pgr1 Glutathione reductase, Schizosaccharomyces pombe

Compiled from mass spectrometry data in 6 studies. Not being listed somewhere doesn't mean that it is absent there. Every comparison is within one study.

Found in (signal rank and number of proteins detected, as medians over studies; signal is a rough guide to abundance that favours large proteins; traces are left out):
- cultured cells — #460 of 1800 (4 studies, 330 to 610)

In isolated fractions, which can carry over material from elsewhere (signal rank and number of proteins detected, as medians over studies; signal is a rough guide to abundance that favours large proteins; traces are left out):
- cultured cells, culture medium — #330 of 2800 (1 study)

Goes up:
- phosphate-free medium for 24 h vs before starvation — Schizosaccharomyces pombe whole-cell lysates — 1.3-fold
- phosphate starvation for 12 h vs phosphate-replete medium — culture medium of Schizosaccharomyces pombe cells grown in defined synthetic medium for 12 h — 1.6-fold (n=3)